# Proteins co-purifying with endogenously FLAG-tagged RHBDL4 from human HEK293T microsomes

RHBDL4 (gene RHBDD1) is a rhomboid intramembrane protease in the endoplasmic reticulum that works with the p97 ATPase in ER-associated degradation of misfolded membrane proteins. HEK293T cells carrying a chromosomal FLAG tag on RHBDL4 and untagged parental cells were grown in SILAC media with different isotope labels and mixed in equal numbers. Microsomes were then isolated, solubilized in Triton X-100 and immunoprecipitated with anti-FLAG beads. Proteins enriched from the tagged cells relative to the untagged control are candidate RHBDL4 partners.

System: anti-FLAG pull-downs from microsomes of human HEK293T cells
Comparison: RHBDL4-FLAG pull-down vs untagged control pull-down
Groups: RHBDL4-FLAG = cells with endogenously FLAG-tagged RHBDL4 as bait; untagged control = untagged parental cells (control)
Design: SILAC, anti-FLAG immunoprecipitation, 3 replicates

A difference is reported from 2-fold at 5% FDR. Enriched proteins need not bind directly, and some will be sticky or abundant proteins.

Of 792 proteins compared, 3 were enriched.

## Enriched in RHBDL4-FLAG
Rhomboid-related protein 4 (RHBDD1): 19x, 3/3 agree, q=0.001; Glutaminyl-peptide cyclotransferase (QPCT): 3.1x, 3/3 agree, q=0.01; Angiomotin (AMOT): 2.5x, 3/3 agree, q=0.02.

The bait, RHBDL4, is by far the most enriched protein, which confirms the pull-down worked. Glutaminyl-peptide cyclotransferase (QPCT), a secretory-pathway enzyme, and angiomotin (AMOT) are also co-enriched. Because the two cell populations were combined before microsome isolation and immunoprecipitation, partners that exchange rapidly after lysis can show compressed ratios and may be missed.